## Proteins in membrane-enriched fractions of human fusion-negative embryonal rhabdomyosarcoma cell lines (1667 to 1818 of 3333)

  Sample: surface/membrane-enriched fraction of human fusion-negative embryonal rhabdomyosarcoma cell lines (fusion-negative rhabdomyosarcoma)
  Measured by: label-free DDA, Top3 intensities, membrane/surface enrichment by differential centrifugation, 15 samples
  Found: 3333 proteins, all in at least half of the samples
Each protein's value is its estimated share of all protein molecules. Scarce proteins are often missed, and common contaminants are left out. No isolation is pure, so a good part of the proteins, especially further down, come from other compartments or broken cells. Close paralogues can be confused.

gene,protein,share (ppm),detected_in,annotated_in
CDKAL1,Threonylcarbamoyladenosine tRNA methylthiotransferase,31,13/15,endoplasmic reticulum
CSRP1,Cysteine and glycine-rich protein 1,31,13/15,nucleus
NDUFB11,"NADH dehydrogenase [ubiquinone] 1 beta subcomplex subunit 11, mitochondrial",31,15/15,mitochondrion
ADAM17,Disintegrin and metalloproteinase domain-containing protein 17,31,13/15,cell membrane
SLIRP,"SRA stem-loop-interacting RNA-binding protein, mitochondrial",31,15/15,mitochondrion and nucleus
AP1B1,AP-1 complex subunit beta-1,31,15/15,Golgi and cytoplasmic vesicle
SLC27A4,Long-chain fatty acid transport protein 4,31,12/15,endoplasmic reticulum
RNF170,E3 ubiquitin-protein ligase RNF170,31,15/15,endoplasmic reticulum
RHEB,GTP-binding protein Rheb,31,15/15,endomembrane system and lysosome
DKC1,H/ACA ribonucleoprotein complex subunit DKC1,31,12/15,nucleus and nucleolus
MRPS7,Small ribosomal subunit protein uS7m,31,11/15,mitochondrion
CERS1,Ceramide synthase 1,31,13/15,endoplasmic reticulum
EXOSC4,Exosome complex component RRP41,31,12/15,cytoplasm and nucleus
KIRREL1,Kin of IRRE-like protein 1,31,12/15,cell membrane
CORO1B,Coronin-1B,31,12/15,cytoplasm and cytoskeleton
EBP,"3-beta-hydroxysteroid-Delta(8),Delta(7)-isomerase",31,13/15,endoplasmic reticulum and nucleus
THOC2,THO complex subunit 2,31,11/15,nucleus and cytoplasm
SMARCB1,SWI/SNF-related matrix-associated actin-dependent regulator of chromatin subfamily B member 1,31,13/15,nucleus
OLA1,Obg-like ATPase 1,31,13/15,cytoplasm and nucleus
HMGB2,High mobility group protein B2,31,9/15,nucleus and chromosome
RPRD2,Regulation of nuclear pre-mRNA domain-containing protein 2,31,13/15,
EDC3,Enhancer of mRNA-decapping protein 3,31,11/15,cytoplasm and p-body
EDIL3,EGF-like repeat and discoidin I-like domain-containing protein 3,31,10/15,secreted
PANX1,Pannexin-1,30,12/15,cell membrane and endoplasmic reticulum
PAF1,RNA polymerase II-associated factor 1 homolog,30,12/15,nucleus
ARF6,ADP-ribosylation factor 6,30,15/15,cytoplasm and cytosol
MAGT1,Dolichyl-diphosphooligosaccharide--protein glycosyltransferase subunit MAGT1,30,14/15,cell membrane and endoplasmic reticulum
USE1,Vesicle transport protein USE1,30,15/15,endoplasmic reticulum
DDX52,Probable ATP-dependent RNA helicase DDX52,30,11/15,nucleus and nucleolus
EIF2S2,Eukaryotic translation initiation factor 2 subunit 2,30,12/15,cytoplasm and cytosol
SLC2A6,"Solute carrier family 2, facilitated glucose transporter member 6",30,14/15,lysosome
POLR2E,"DNA-directed RNA polymerases I, II, and III subunit RPABC1",30,12/15,nucleus and nucleolus
KDSR,3-ketodihydrosphingosine reductase,30,15/15,endoplasmic reticulum
FUT8,"Alpha-(1,6)-fucosyltransferase",30,11/15,Golgi
DCLK1,Serine/threonine-protein kinase DCLK1,30,9/15,
SRPK2,SRSF protein kinase 2,30,12/15,cytoplasm and nucleus
NOL8,Nucleolar protein 8,30,12/15,nucleus and nucleolus
UBR5,E3 ubiquitin-protein ligase UBR5,30,12/15,nucleus and cytoplasm
ADGRE5,Adhesion G protein-coupled receptor E5,30,12/15,cell membrane and secreted
UTRN,Utrophin,30,11/15,postsynaptic cell membrane and cytoplasm
RCL1,RNA 3'-terminal phosphate cyclase-like protein,30,12/15,nucleus and nucleolus
CUL7,Cullin-7,30,9/15,cytoplasm and cytoskeleton
SNAPIN,SNARE-associated protein Snapin,30,15/15,membrane and cytoplasm
YLPM1,YLP motif-containing protein 1,29,11/15,nucleus
TJP1,Tight junction protein 1,29,12/15,cell membrane and cell junction
CDC73,Parafibromin,29,11/15,nucleus
TMEM59,Transmembrane protein 59,29,14/15,late endosome membrane and lysosome
NECTIN1,Nectin-1,29,9/15,cell membrane and cell junction
DHX8,ATP-dependent RNA helicase DHX8,29,12/15,nucleus
TCERG1,Transcription elongation regulator 1,29,10/15,nucleus
IMPDH2,Inosine-5'-monophosphate dehydrogenase 2,29,12/15,cytoplasm and nucleus
TP53BP1,TP53-binding protein 1,29,10/15,nucleus and chromosome
WRNIP1,ATPase WRNIP1,29,12/15,nucleus and cytoplasm
AIMP2,Aminoacyl tRNA synthase complex-interacting multifunctional protein 2,29,14/15,cytoplasm and cytosol
ITGA4,Integrin alpha-4,29,11/15,membrane
MRPS25,Small ribosomal subunit protein mS25,29,12/15,mitochondrion
GJA1,Gap junction alpha-1 protein,29,10/15,cell membrane and cell junction
B4GALT1,"Beta-1,4-galactosyltransferase 1",29,11/15,Golgi and cell membrane
HOMER3,Homer protein homolog 3,29,12/15,cytoplasm and postsynaptic density
RTRAF,"RNA transcription, translation and transport factor protein",29,11/15,nucleus and cytoplasm
HSDL1,Inactive hydroxysteroid dehydrogenase-like protein 1,29,15/15,mitochondrion
EPHB4,Ephrin type-B receptor 4,29,13/15,cell membrane
WASL,Actin nucleation-promoting factor WASL,29,12/15,cytoplasm and cytoskeleton
TXNDC15,Thioredoxin domain-containing protein 15,29,12/15,cell projection and cilium membrane
TBC1D10B,TBC1 domain family member 10B,28,14/15,cytoplasm and cell membrane
EIF2A,Eukaryotic translation initiation factor 2A,28,10/15,
DHRS7B,Dehydrogenase/reductase SDR family member 7B,28,15/15,endoplasmic reticulum
BCAP29,B-cell receptor-associated protein 29,28,13/15,endoplasmic reticulum
B4GALT7,"Beta-1,4-galactosyltransferase 7",28,11/15,Golgi
ACVR2A,Activin receptor type-2A,28,12/15,cell membrane
FLII,Protein flightless-1 homolog,28,14/15,nucleus and cytoplasm
PPIH,Peptidyl-prolyl cis-trans isomerase H,28,10/15,nucleus and cytoplasm
AP1S1,AP-1 complex subunit sigma-1A,28,13/15,Golgi and cytoplasmic vesicle membrane
PRPF38A,Pre-mRNA-splicing factor 38A,28,12/15,nucleus
MRPL13,Large ribosomal subunit protein uL13m,28,14/15,mitochondrion
TMEM9B,Transmembrane protein 9B,28,15/15,lysosome and early endosome membrane
TMT1A,Thiol S-methyltransferase TMT1A,28,12/15,lipid droplet and endoplasmic reticulum
AXL,Tyrosine-protein kinase receptor UFO,28,9/15,cell membrane
TGFBR1,TGF-beta receptor type-1,28,13/15,cell membrane and cell junction
OSBP,Oxysterol-binding protein 1,28,14/15,cytoplasm and cytosol
CTNNA2,Catenin alpha-2,28,9/15,cell membrane and cytoplasm
VPS4B,Vacuolar protein sorting-associated protein 4B,28,12/15,late endosome membrane
UTP18,U3 small nucleolar RNA-associated protein 18 homolog,28,12/15,nucleus and nucleolus
OPA1,"Dynamin-like GTPase OPA1, mitochondrial",28,14/15,mitochondrion
DYNC1LI2,Cytoplasmic dynein 1 light intermediate chain 2,28,11/15,cytoplasm and cytoskeleton
ERBB2,Receptor tyrosine-protein kinase erbB-2,28,10/15,cell membrane and cell projection
ELOVL1,Very long chain fatty acid elongase 1,28,15/15,endoplasmic reticulum
WDR43,WD repeat-containing protein 43,28,11/15,nucleus and nucleolus
AGO2,Protein argonaute-2,27,11/15,cytoplasm and p-body
WDR36,WD repeat-containing protein 36,27,12/15,nucleus and nucleolus
PAK2,Serine/threonine-protein kinase PAK 2,27,15/15,cytoplasm and nucleus
NUP214,Nuclear pore complex protein Nup214,27,12/15,nucleus and nuclear pore complex
CAPZA2,F-actin-capping protein subunit alpha-2,27,15/15,
TRIP12,E3 ubiquitin-protein ligase TRIP12,27,13/15,nucleus and nucleoplasm
SAP18,Histone deacetylase complex subunit SAP18,27,12/15,nucleus and cytoplasm
NUP88,Nuclear pore complex protein Nup88,27,10/15,nucleus and nuclear pore complex
TPM4,Tropomyosin alpha-4 chain,27,11/15,cytoplasm and cytoskeleton
SAR1B,Small COPII coat GTPase SAR1B,27,13/15,endoplasmic reticulum and Golgi
QARS1,Glutamine--tRNA ligase,27,13/15,cytoplasm and cytosol
RRAGB,Ras-related GTP-binding protein B,27,15/15,cytoplasm and lysosome
ASCC1,Activating signal cointegrator 1 complex subunit 1,27,11/15,nucleus
TTN,Titin,27,14/15,cytoplasm and nucleus
PPIG,Peptidyl-prolyl cis-trans isomerase G,27,12/15,nucleus
RPRD1B,Regulation of nuclear pre-mRNA domain-containing protein 1B,27,10/15,nucleus
PTPRF,Receptor-type tyrosine-protein phosphatase F,27,14/15,membrane
COX7A2,"Cytochrome c oxidase subunit 7A2, mitochondrial",27,14/15,mitochondrion
ITGA1,Integrin alpha-1,27,12/15,membrane
FKBP15,FK506-binding protein 15,27,12/15,cytoplasm and cell projection
SRP19,Signal recognition particle 19 kDa protein,27,9/15,cytoplasm and nucleus
DR1,Protein Dr1,27,12/15,nucleus
TRIM33,E3 ubiquitin-protein ligase TRIM33,27,11/15,nucleus
RBM26,RNA-binding protein 26,26,11/15,
EPHA7,Ephrin type-A receptor 7,26,15/15,cell membrane
RPTOR,Regulatory-associated protein of mTOR,26,14/15,lysosome and cytoplasm
PPP2CA,Serine/threonine-protein phosphatase 2A catalytic subunit alpha isoform,26,12/15,cytoplasm and nucleus
UQCRQ,Cytochrome b-c1 complex subunit 8,26,15/15,mitochondrion
FAM98B,Protein FAM98B,26,11/15,nucleus and cytoplasm
SV2A,Synaptic vesicle glycoprotein 2A,26,11/15,presynapse and cytoplasmic vesicle
RRP15,RRP15-like protein,26,12/15,
GET1,Guided entry of tail-anchored proteins factor 1,26,14/15,endoplasmic reticulum
WDR33,pre-mRNA 3' end processing protein WDR33,26,12/15,nucleus
PIP4K2B,Phosphatidylinositol 5-phosphate 4-kinase type-2 beta,26,13/15,endoplasmic reticulum and cell membrane
S100A11,Protein S100-A11,26,13/15,cytoplasm and nucleus
TFIP11,Tuftelin-interacting protein 11,26,12/15,cytoplasm and nucleus
SNRPG/SNRPGP15,Small nuclear ribonucleoprotein G,26,12/15,cytoplasm and cytosol
TBC1D20,TBC1 domain family member 20,26,13/15,membrane
HEATR1,HEAT repeat-containing protein 1,26,13/15,nucleus and nucleolus
NDUFB7,NADH dehydrogenase [ubiquinone] 1 beta subcomplex subunit 7,26,14/15,mitochondrion
PSMB5,Proteasome subunit beta type-5,26,14/15,cytoplasm and nucleus
DSTN,Destrin,26,14/15,
COPS7A,COP9 signalosome complex subunit 7a,26,12/15,cytoplasm and nucleus
TXNDC9,Thioredoxin domain-containing protein 9,26,10/15,cytoplasm and nucleus
CAT,Catalase,26,12/15,peroxisome
TOLLIP,Toll-interacting protein,26,13/15,cytoplasm and endosome
DPM1,Dolichol-phosphate mannosyltransferase subunit 1,26,10/15,endoplasmic reticulum
WDR74,WD repeat-containing protein 74,26,12/15,nucleus and nucleolus
PARVA,Alpha-parvin,26,15/15,cell junction and focal adhesion
ACTR1B,Beta-centractin,26,12/15,cytoplasm and cytoskeleton
FYN,Tyrosine-protein kinase Fyn,25,13/15,cytoplasm and nucleus
RPF2,Ribosome production factor 2 homolog,25,11/15,nucleus and nucleolus
POLE3,DNA polymerase epsilon subunit 3,25,11/15,nucleus
SLC4A7,Sodium bicarbonate cotransporter 3,25,9/15,basolateral cell membrane and apical cell membrane
PUM2,Pumilio homolog 2,25,11/15,cytoplasm and cytoplasmic granule
MARCHF5,E3 ubiquitin-protein ligase MARCHF5,25,15/15,mitochondrion and endoplasmic reticulum
GIT2,ARF GTPase-activating protein GIT2,25,12/15,
RETSAT,"All-trans-retinol 13,14-reductase",25,13/15,endoplasmic reticulum
ECH1,"Delta(3,5)-Delta(2,4)-dienoyl-CoA isomerase, mitochondrial",25,14/15,mitochondrion and peroxisome
AAR2,Protein AAR2 homolog,25,14/15,
PTPRS,Receptor-type tyrosine-protein phosphatase S,25,11/15,cell membrane and cell projection
FTH1,Ferritin heavy chain,25,14/15,cytoplasm and lysosome
SLC15A4,Solute carrier family 15 member 4,25,10/15,lysosome and endosome membrane
RFC2,Replication factor C subunit 2,25,12/15,nucleus